**Sus scrofa kelch-like protein 31 (XP_001929666.1)**

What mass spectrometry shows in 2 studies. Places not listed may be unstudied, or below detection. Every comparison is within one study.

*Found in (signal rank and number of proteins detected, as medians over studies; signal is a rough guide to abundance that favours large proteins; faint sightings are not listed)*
skeletal muscle (thigh) — rank 570 of 1700 (1 study)
skeletal muscle (upper arm) — rank 560 of 1600 (1 study)
skeletal muscle — rank 780 of 1800 (2 studies, 470 to 1100)